# waaC Lipopolysaccharide heptosyltransferase 1 in Escherichia coli

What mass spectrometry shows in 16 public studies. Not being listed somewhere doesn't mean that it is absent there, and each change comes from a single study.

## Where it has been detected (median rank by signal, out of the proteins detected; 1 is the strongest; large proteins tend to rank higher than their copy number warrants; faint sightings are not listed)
- cultured cells (Escherichia coli with Escherichia virus T7)  #1100 of 2700 (1 study)
- cultured cells  #1300 of 2400 (13 studies, middle half 1000 to 1500)

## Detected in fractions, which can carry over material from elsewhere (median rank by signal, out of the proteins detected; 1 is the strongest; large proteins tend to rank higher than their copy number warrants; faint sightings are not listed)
- cultured cells, membrane vesicles, gradient fraction 2  #150 of 760 (1 study)
- cultured cells, membrane vesicles, gradient fraction 10  #200 of 1100 (1 study)
- cultured cells, membrane vesicles, gradient fraction 3  #240 of 1600 (1 study)
- cultured cells, membrane vesicles, gradient fraction 4  #280 of 2000 (1 study)
- cultured cells, membrane vesicles, gradient fraction 6  #310 of 2000 (1 study)
- cultured cells, membrane vesicles  #280 of 1500 (1 study)
- cultured cells, membrane vesicles, gradient fraction 5  #320 of 2000 (1 study)
- cultured cells, membrane vesicles, gradient fraction 8  #340 of 2000 (1 study)
- cultured cells, membranes  #340 of 2000 (1 study)
- cultured cells, membrane vesicles, gradient fraction 7  #340 of 2000 (1 study)
- cultured cells, membrane vesicles, gradient fraction 11  #340 of 1900 (1 study)

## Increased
- Escherichia coli K-12 MG1655 cells grown in MOPS glucose minimal medium; aerobic vs anaerobic growth, wild type: 1.5-fold (n=3)
- Escherichia coli K-12 MG1655 cultures; lon E240K suppressor vs rnpA49 parent, both at 30 C: 1.4-fold (n=2)
- Escherichia coli K-12 MG1655 cultures; 5x rnpA49 amplification vs rnpA49 parent, both at 30 C: 1.8-fold (n=2)
- Escherichia coli K-12 MG1655 cultures; 5x rnpA49 amplification vs rnpA49 parent, both at 40 C: 2.3-fold (n=2)